## VHA-H, V-type proton ATPase subunit H in Arabidopsis thaliana

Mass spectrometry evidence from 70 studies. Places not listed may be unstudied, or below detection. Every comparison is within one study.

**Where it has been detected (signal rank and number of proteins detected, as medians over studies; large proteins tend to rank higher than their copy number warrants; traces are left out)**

leaf trichomes: #90 of 940 (1 study)
root: #410 of 4800 (7 studies, 200 to 500)
shoot: #470 of 4400 (5 studies, 350 to 820)
seedling (Arabidopsis thaliana with Actinacidiphila cocklensis): #440 of 2400 (1 study)
seedling (Arabidopsis thaliana with Actinacidiphila bryophytorum): #440 of 2400 (1 study)
seed: #800 of 7800 (1 study)
cell suspension culture: #760 of 4800 (1 study)
seedling: #700 of 4000 (19 studies, middle half 530 to 1000)
leaf epidermis: #690 of 3700 (1 study)
leaf epidermis (Arabidopsis thaliana with Fusarium graminearum): #740 of 3600 (1 study)
rosette: #630 of 2500 (5 studies, 270 to 1100)
dry seed: #680 of 2800 (1 study)
whole plant: #980 of 4600 (5 studies, 390 to 1700)
leaf: #880 of 2600 (14 studies, middle half 690 to 1100)
cultured cells: #1000 of 3500 (3 studies, 760 to 1100)
mature pollen: #1900 of 3700 (1 study)

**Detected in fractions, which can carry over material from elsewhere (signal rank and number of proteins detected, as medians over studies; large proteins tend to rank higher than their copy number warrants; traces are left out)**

root, plasma membrane: #45 of 4800 (1 study)
leaf, Golgi apparatus: #35 of 730 (1 study)
cultured cells, clathrin-coated vesicles: #110 of 3400 (1 study)
leaf, membranes: #170 of 2000 (2 studies, 110 to 220)
inflorescence, nuclei-enriched extract: #250 of 3200 (1 study)
chloroplasts: #280 of 3700 (1 study)
pollen, mitochondria: #230 of 880 (1 study)
seed, polysomes: #640 of 5300 (1 study)
seed, monosomes: #760 of 6300 (1 study)
cell suspension culture, soluble fraction: #830 of 6000 (1 study)

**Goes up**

seeds of Arabidopsis thaliana accession Cvi-0 | imbibed (48 h) vs after-ripened seeds, monosomal fraction | 1.7x (n=3)
seedlings of Arabidopsis thaliana Col-0 | 150 mM NaCl for 2 days vs untreated, in Col-0 | 2.1x (n=3)

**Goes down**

roots of Arabidopsis thaliana seedlings | G. diazotrophicus PAL5 volatiles (21 days) vs no volatiles | 2.4x (n=3)
seeds of Arabidopsis thaliana accession Cvi-0 vs seeds of Arabidopsis thaliana accession Col-0 | Cvi-0 vs Col-0, imbibed seeds, monosomal fraction | 2.2x (n=3)

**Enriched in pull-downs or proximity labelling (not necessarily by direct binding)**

anti-GFP pull-downs from leaves of adult Arabidopsis thaliana plants inoculated with Pseudomonas syringae pv. tomato DC3000 hrcC- | YFP-RH3 pull-down vs untransformed control, Pst DC3000 hrcC- inoculated | 4.1x (n=3)
anti-GFP pull-downs from leaves of adult Arabidopsis thaliana plants inoculated with Pseudomonas syringae pv. tomato DC3000 (HopZ1a) | YFP-RH3 pull-down vs untransformed control, Pst DC3000 (HopZ1a) inoculated | 3x (n=3)
anti-GFP pull-downs from three-week-old Arabidopsis thaliana plants | SWP73B-YFP pull-down vs YFP-only control | 5.5x (n=6)
anti-GFP pull-downs from 3-week-old Arabidopsis thaliana plants | AtMC3-GFP pull-down vs wild-type (no GFP) pull-down, both well-watered | 10x (n=4)